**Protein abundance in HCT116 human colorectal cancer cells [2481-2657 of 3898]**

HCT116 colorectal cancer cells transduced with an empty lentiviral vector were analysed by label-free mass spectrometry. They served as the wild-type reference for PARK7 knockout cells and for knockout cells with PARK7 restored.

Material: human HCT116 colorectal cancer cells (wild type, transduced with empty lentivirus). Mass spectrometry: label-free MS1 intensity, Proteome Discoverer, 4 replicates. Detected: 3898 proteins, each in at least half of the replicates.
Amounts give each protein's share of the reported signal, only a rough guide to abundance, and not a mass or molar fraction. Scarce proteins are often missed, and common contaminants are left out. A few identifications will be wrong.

2481. GATAD2A (Transcriptional repressor p66-alpha) [Q86YP4] [19 ppm]
2482. IWS1 (Protein IWS1 homolog) [Q96ST2] [19 ppm]
2483. SNX2 (Sorting nexin-2) [O60749] [19 ppm]
2484. CDH1 (Cadherin-1) [P12830] [19 ppm]
2485. SLC25A1 (Tricarboxylate transport protein, mitochondrial) [P53007] [19 ppm]
2486. RDH13 (Retinol dehydrogenase 13) [Q8NBN7] [19 ppm]
2487. MAPK3 (Mitogen-activated protein kinase 3) [P27361] [19 ppm]
2488. FAM50A (Protein FAM50A) [Q14320] [19 ppm]
2489. WDR33 (pre-mRNA 3' end processing protein WDR33) [Q9C0J8] [19 ppm]
2490. XRCC4 (DNA repair protein XRCC4) [Q13426] [19 ppm]
2491. MRPS21 (Small ribosomal subunit protein bS21m) [P82921] [19 ppm]
2492. DHX36 (ATP-dependent DNA/RNA helicase DHX36) [Q9H2U1] [19 ppm]
2493. WRNIP1 (ATPase WRNIP1) [Q96S55] [19 ppm]
2494. ARRB1 (Beta-arrestin-1) [P49407] [19 ppm]
2495. TBC1D4 (TBC1 domain family member 4) [O60343] [19 ppm]
2496. LRRC1 (Leucine-rich repeat-containing protein 1) [Q9BTT6] [19 ppm]
2497. AAGAB (Alpha- and gamma-adaptin-binding protein p34) [Q6PD74] [19 ppm]
2498. PTRHD1 (Putative peptidyl-tRNA hydrolase PTRHD1) [Q6GMV3] [19 ppm]
2499. CCS (Copper chaperone for superoxide dismutase) [O14618] [19 ppm]
2500. PUM1 (Pumilio homolog 1) [Q14671] [19 ppm]
2501. YJU2 (Splicing factor YJU2) [Q9BW85] [19 ppm]
2502. ALCAM (CD166 antigen) [Q13740] [19 ppm]
2503. ARHGEF2 (Rho guanine nucleotide exchange factor 2) [Q92974] [19 ppm]
2504. NAA25 (N-alpha-acetyltransferase 25, NatB auxiliary subunit) [Q14CX7] [19 ppm]
2505. WDR18 (WD repeat-containing protein 18) [Q9BV38] [19 ppm]
2506. GATAD2B (Transcriptional repressor p66-beta) [Q8WXI9] [19 ppm]
2507. ATP1B1 (Sodium/potassium-transporting ATPase subunit beta-1) [P05026] [19 ppm]
2508. CBX8 (Chromobox protein homolog 8) [Q9HC52] [19 ppm]
2509. RAB3B (Ras-related protein Rab-3B) [P20337] [19 ppm]
2510. POLR3A (DNA-directed RNA polymerase III subunit RPC1) [O14802] [19 ppm]
2511. MALT1 (Mucosa-associated lymphoid tissue lymphoma translocation protein 1) [Q9UDY8] [19 ppm]
2512. LSM5 (U6 snRNA-associated Sm-like protein LSm5) [Q9Y4Y9] [19 ppm]
2513. OSTF1 (Osteoclast-stimulating factor 1) [Q92882] [19 ppm]
2514. MIA3 (Transport and Golgi organization protein 1 homolog) [Q5JRA6] [19 ppm]
2515. PUS1 (Pseudouridylate synthase 1 homolog) [Q9Y606] [19 ppm]
2516. SAR1B (Small COPII coat GTPase SAR1B) [Q9Y6B6] [18 ppm]
2517. GATB (Glutamyl-tRNA(Gln) amidotransferase subunit B, mitochondrial) [O75879] [18 ppm]
2518. PRPF38A (Pre-mRNA-splicing factor 38A) [Q8NAV1] [18 ppm]
2519. ILK (Scaffold protein ILK) [Q13418] [18 ppm]
2520. DHODH (Dihydroorotate dehydrogenase (quinone), mitochondrial) [Q02127] [18 ppm]
2521. CHTF18 (Chromosome transmission fidelity protein 18 homolog) [Q8WVB6] [18 ppm]
2522. PAK1IP1 (p21-activated protein kinase-interacting protein 1) [Q9NWT1] [18 ppm]
2523. UBE2C (Ubiquitin-conjugating enzyme E2 C) [O00762] [18 ppm]
2524. ANAPC7 (Anaphase-promoting complex subunit 7) [Q9UJX3] [18 ppm]
2525. VPS37B (Vacuolar protein sorting-associated protein 37B) [Q9H9H4] [18 ppm]
2526. SHCBP1 (SHC SH2 domain-binding protein 1) [Q8NEM2] [18 ppm]
2527. VPS36 (Vacuolar protein-sorting-associated protein 36) [Q86VN1] [18 ppm]
2528. CDK9 (Cyclin-dependent kinase 9) [P50750] [18 ppm]
2529. OXSM (3-oxoacyl-[acyl-carrier-protein] synthase, mitochondrial) [Q9NWU1] [18 ppm]
2530. RIOK1 (Serine/threonine-protein kinase RIO1) [Q9BRS2] [18 ppm]
2531. RBM10 (RNA-binding protein 10) [P98175] [18 ppm]
2532. SURF4 (Surfeit locus protein 4) [O15260] [18 ppm]
2533. RIOK2 (Serine/threonine-protein kinase RIO2) [Q9BVS4] [18 ppm]
2534. ASL (Argininosuccinate lyase) [P04424] [18 ppm]
2535. WDR6 (tRNA (34-2'-O)-methyltransferase regulator WDR6) [Q9NNW5] [18 ppm]
2536. HS1BP3 (HCLS1-binding protein 3) [Q53T59] [18 ppm]
2537. MBOAT7 (Membrane-bound acylglycerophosphatidylinositol O-acyltransferase MBOAT7) [Q96N66] [18 ppm]
2538. THOC3 (THO complex subunit 3) [Q96J01] [18 ppm]
2539. USP15 (Ubiquitin carboxyl-terminal hydrolase 15) [Q9Y4E8] [18 ppm]
2540. DSCC1 (Sister chromatid cohesion protein DCC1) [Q9BVC3] [18 ppm]
2541. TPRKB (EKC/KEOPS complex subunit TPRKB) [Q9Y3C4] [18 ppm]
2542. COA7 (Cytochrome c oxidase assembly factor 7) [Q96BR5] [18 ppm]
2543. TTI1 (TELO2-interacting protein 1 homolog) [O43156] [18 ppm]
2544. ENSA (Alpha-endosulfine) [O43768] [18 ppm]
2545. RPRD2 (Regulation of nuclear pre-mRNA domain-containing protein 2) [Q5VT52] [18 ppm]
2546. CHAMP1 (Chromosome alignment-maintaining phosphoprotein 1) [Q96JM3] [18 ppm]
2547. AGFG1 (Arf-GAP domain and FG repeat-containing protein 1) [P52594] [18 ppm]
2548. METTL13 (eEF1A lysine and N-terminal methyltransferase) [Q8N6R0] [18 ppm]
2549. CFAP298 (Cilia- and flagella-associated protein 298) [P57076] [18 ppm]
2550. EIF2B5 (Translation initiation factor eIF2B subunit epsilon) [Q13144] [18 ppm]
2551. IPO11 (Importin-11) [Q9UI26] [18 ppm]
2552. TPD52L1 (Tumor protein D53) [Q16890] [18 ppm]
2553. SULT1A1 (Sulfotransferase 1A1) [P50225] [18 ppm]
2554. MAOB (Amine oxidase [flavin-containing] B) [P27338] [18 ppm]
2555. TRAPPC3 (Trafficking protein particle complex subunit 3) [O43617] [18 ppm]
2556. TRMT6 (tRNA (adenine(58)-N(1))-methyltransferase non-catalytic subunit TRM6) [Q9UJA5] [18 ppm]
2557. UQCC2 (Ubiquinol-cytochrome c reductase complex assembly factor 2) [Q9BRT2] [18 ppm]
2558. ADGRE5 (Adhesion G protein-coupled receptor E5) [P48960] [18 ppm]
2559. STT3B (Dolichyl-diphosphooligosaccharide--protein glycosyltransferase subunit STT3B) [Q8TCJ2] [18 ppm]
2560. MRI1 (Methylthioribose-1-phosphate isomerase) [Q9BV20] [18 ppm]
2561. KYAT3 (Kynurenine--oxoglutarate transaminase 3) [Q6YP21] [18 ppm]
2562. VAMP7 (Vesicle-associated membrane protein 7) [P51809] [18 ppm]
2563. SEL1L (Protein sel-1 homolog 1) [Q9UBV2] [18 ppm]
2564. MYCBP (c-Myc-binding protein) [Q99417] [18 ppm]
2565. INTS1 (Integrator complex subunit 1) [Q8N201] [18 ppm]
2566. MRPS10 (Small ribosomal subunit protein uS10m) [P82664] [18 ppm]
2567. LIMS1 (LIM and senescent cell antigen-like-containing domain protein 1) [P48059] [18 ppm]
2568. SMG8 (Nonsense-mediated mRNA decay factor SMG8) [Q8ND04] [18 ppm]
2569. NUDT1 (Oxidized purine nucleoside triphosphate hydrolase) [P36639] [18 ppm]
2570. CNOT3 (CCR4-NOT transcription complex subunit 3) [O75175] [17 ppm]
2571. YLPM1 (YLP motif-containing protein 1) [P49750] [17 ppm]
2572. GPD1L (Glycerol-3-phosphate dehydrogenase 1-like protein) [Q8N335] [17 ppm]
2573. CENPF (Centromere protein F) [P49454] [17 ppm]
2574. GABPA (GA-binding protein alpha chain) [Q06546] [17 ppm]
2575. NKRF (NF-kappa-B-repressing factor) [O15226] [17 ppm]
2576. MYADM (Myeloid-associated differentiation marker) [Q96S97] [17 ppm]
2577. PPP4R1 (Serine/threonine-protein phosphatase 4 regulatory subunit 1) [Q8TF05] [17 ppm]
2578. H1-10 (Histone H1.10) [Q92522] [17 ppm]
2579. MRPL46 (Large ribosomal subunit protein mL46) [Q9H2W6] [17 ppm]
2580. EXD2 (Exonuclease 3'-5' domain-containing protein 2) [Q9NVH0] [17 ppm]
2581. TTI2 (TELO2-interacting protein 2) [Q6NXR4] [17 ppm]
2582. CHMP1A (Charged multivesicular body protein 1a) [Q9HD42] [17 ppm]
2583. MMUT (Methylmalonyl-CoA mutase, mitochondrial) [P22033] [17 ppm]
2584. PPIE (Peptidyl-prolyl cis-trans isomerase E) [Q9UNP9] [17 ppm]
2585. RPS6KA1 (Ribosomal protein S6 kinase alpha-1) [Q15418] [17 ppm]
2586. EIF4EBP2 (Eukaryotic translation initiation factor 4E-binding protein 2) [Q13542] [17 ppm]
2587. MRPL18 (Large ribosomal subunit protein uL18m) [Q9H0U6] [17 ppm]
2588. MRPL41 (Large ribosomal subunit protein mL41) [Q8IXM3] [17 ppm]
2589. CD55 (Complement decay-accelerating factor) [P08174] [17 ppm]
2590. RETREG2 (Reticulophagy regulator 2) [Q8NC44] [17 ppm]
2591. CLASP1 (CLIP-associating protein 1) [Q7Z460] [17 ppm]
2592. EXOC7 (Exocyst complex component 7) [Q9UPT5] [17 ppm]
2593. RRM2B (Ribonucleoside-diphosphate reductase subunit M2 B) [Q7LG56] [17 ppm]
2594. CTH (Cystathionine gamma-lyase) [P32929] [17 ppm]
2595. MRPL38 (Large ribosomal subunit protein mL38) [Q96DV4] [17 ppm]
2596. MAD2L1 (Mitotic spindle assembly checkpoint protein MAD2A) [Q13257] [17 ppm]
2597. QTRT2 (Queuine tRNA-ribosyltransferase accessory subunit 2) [Q9H974] [17 ppm]
2598. CDC42EP4 (Cdc42 effector protein 4) [Q9H3Q1] [17 ppm]
2599. SSH3 (Protein phosphatase Slingshot homolog 3) [Q8TE77] [17 ppm]
2600. PLXNB2 (Plexin-B2) [O15031] [17 ppm]
2601. ERGIC3 (Endoplasmic reticulum-Golgi intermediate compartment protein 3) [Q9Y282] [17 ppm]
2602. DTYMK (Thymidylate kinase) [P23919] [17 ppm]
2603. SAMHD1 (Deoxynucleoside triphosphate triphosphohydrolase SAMHD1) [Q9Y3Z3] [17 ppm]
2604. XPNPEP3 (Xaa-Pro aminopeptidase 3) [Q9NQH7] [17 ppm]
2605. PDCD6 (Programmed cell death protein 6) [O75340] [17 ppm]
2606. DAZAP1 (DAZ-associated protein 1) [Q96EP5] [17 ppm]
2607. PSMG1 (Proteasome assembly chaperone 1) [O95456] [17 ppm]
2608. SRA1 (Steroid receptor RNA activator 1) [Q9HD15] [17 ppm]
2609. SLC4A2 (Anion exchange protein 2) [P04920] [17 ppm]
2610. PHC2 (Polyhomeotic-like protein 2) [Q8IXK0] [17 ppm]
2611. ATL3 (Atlastin-3) [Q6DD88] [17 ppm]
2612. PREPL (Prolyl endopeptidase-like) [Q4J6C6] [17 ppm]
2613. SLC35F2 (Solute carrier family 35 member F2) [Q8IXU6] [17 ppm]
2614. OTUD4 (OTU domain-containing protein 4) [Q01804] [17 ppm]
2615. LSM12 (Protein LSM12) [Q3MHD2] [17 ppm]
2616. NUDT9 (ADP-ribose pyrophosphatase, mitochondrial) [Q9BW91] [17 ppm]
2617. SNRPC (U1 small nuclear ribonucleoprotein C) [P09234] [17 ppm]
2618. SLBP (Histone RNA hairpin-binding protein) [Q14493] [16 ppm]
2619. F3 (Tissue factor) [P13726] [16 ppm]
2620. REPS1 (RalBP1-associated Eps domain-containing protein 1) [Q96D71] [16 ppm]
2621. CDC123 (Translation initiation factor eIF2 assembly protein) [O75794] [16 ppm]
2622. NT5DC3 (5'-nucleotidase domain-containing protein 3) [Q86UY8] [16 ppm]
2623. ACTR10 (Actin-related protein 10) [Q9NZ32] [16 ppm]
2624. RBM42 (RNA-binding protein 42) [Q9BTD8] [16 ppm]
2625. GEMIN7 (Gem-associated protein 7) [Q9H840] [16 ppm]
2626. GALM (Galactose mutarotase) [Q96C23] [16 ppm]
2627. VCPIP1 (Deubiquitinating protein VCPIP1) [Q96JH7] [16 ppm]
2628. SYPL1 (Synaptophysin-like protein 1) [Q16563] [16 ppm]
2629. MRPL15 (Large ribosomal subunit protein uL15m) [Q9P015] [16 ppm]
2630. WASF2 (Actin-binding protein WASF2) [Q9Y6W5] [16 ppm]
2631. SRSF3 (Serine/arginine-rich splicing factor 3) [P84103] [16 ppm]
2632. CSTF2T (Cleavage stimulation factor subunit 2 tau variant) [Q9H0L4] [16 ppm]
2633. DTD1 (D-aminoacyl-tRNA deacylase 1) [Q8TEA8] [16 ppm]
2634. SNAP29 (Synaptosomal-associated protein 29) [O95721] [16 ppm]
2635. CRLF3 (Cytokine receptor-like factor 3) [Q8IUI8] [16 ppm]
2636. CDS2 (Phosphatidate cytidylyltransferase 2) [O95674] [16 ppm]
2637. DPM1 (Dolichol-phosphate mannosyltransferase subunit 1) [O60762] [16 ppm]
2638. SRBD1 (S1 RNA-binding domain-containing protein 1) [Q8N5C6] [16 ppm]
2639. CEP170 (Centrosomal protein of 170 kDa) [Q5SW79] [16 ppm]
2640. FAM91A1 (Protein FAM91A1) [Q658Y4] [16 ppm]
2641. NCS1 (Neuronal calcium sensor 1) [P62166] [16 ppm]
2642. CHMP7 (Charged multivesicular body protein 7) [Q8WUX9] [16 ppm]
2643. KAT7 (Histone acetyltransferase KAT7) [O95251] [16 ppm]
2644. CLTB (Clathrin light chain B) [P09497] [16 ppm]
2645. VPS13C (Intermembrane lipid transfer protein VPS13C) [Q709C8] [16 ppm]
2646. RAB13 (Ras-related protein Rab-13) [P51153] [16 ppm]
2647. MT-ATP6 (ATP synthase F(0) complex subunit a) [P00846] [16 ppm]
2648. EMC2 (ER membrane protein complex subunit 2) [Q15006] [16 ppm]
2649. PCLAF (PCNA-associated factor) [Q15004] [16 ppm]
2650. TFB1M (Dimethyladenosine transferase 1, mitochondrial) [Q8WVM0] [16 ppm]
2651. GON7 (EKC/KEOPS complex subunit GON7) [Q9BXV9] [16 ppm]
2652. THYN1 (Thymocyte nuclear protein 1) [Q9P016] [16 ppm]
2653. THOC6 (THO complex subunit 6) [Q86W42] [16 ppm]
2654. CCDC25 (Coiled-coil domain-containing protein 25) [Q86WR0] [16 ppm]
2655. GCA (Grancalcin) [P28676] [16 ppm]
2656. DPM3 (Dolichol-phosphate mannosyltransferase subunit 3) [Q9P2X0] [16 ppm]
2657. SLC27A4 (Long-chain fatty acid transport protein 4) [Q6P1M0] [16 ppm]